**fipr-21 (FIP (Fungus-Induced Protein) Related), Caenorhabditis elegans**

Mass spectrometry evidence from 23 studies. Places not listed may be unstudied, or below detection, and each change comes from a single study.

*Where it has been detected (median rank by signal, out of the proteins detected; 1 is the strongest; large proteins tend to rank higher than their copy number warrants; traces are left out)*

- whole organism [no. 97 of 3500 (5 studies, 35 to 1800)]
- whole body [no. 180 of 4900 (6 studies, 130 to 1100)]
- adult worm [no. 220 of 2100 (1 study)]
- whole animal [no. 550 of 4700 (4 studies, 420 to 1000)]
- L4 larva [no. 360 of 1700 (1 study)]
- larva [no. 770 of 3300 (1 study)]
- young adult [no. 950 of 4900 (3 studies, 710 to 1200)]
- dauer larva [no. 1400 of 3100 (1 study)]
- gonad [no. 1800 of 2700 (1 study)]

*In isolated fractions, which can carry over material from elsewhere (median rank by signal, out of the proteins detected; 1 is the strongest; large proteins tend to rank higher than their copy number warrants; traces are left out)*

- larva, soluble fraction [no. 120 of 790 (1 study)]

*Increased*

- L3 larvae (exiting dauer) vs dauer larvae [whole daf-2(e1370) mutant Caenorhabditis elegans larvae]: 3.2x (n=3)
- daf-2(e1370) vs wild type, both at day 15 of adulthood [whole adult C. elegans worms]: 2x (n=4)

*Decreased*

- ufd-3 mutant vs wild type [whole Caenorhabditis elegans worms]: 2.3x (n=3)
- added Sip1 vs no added chaperone [insoluble fraction of lysate from non-synchronized hsp-17 deletion Caenorhabditis elegans heated at 37 °C]: 3.5x (n=4)
- tif-1A RNAi vs control RNAi at adult day 12 [whole adult Caenorhabditis elegans worms fed E. coli HT115]: 1.6x (n=5)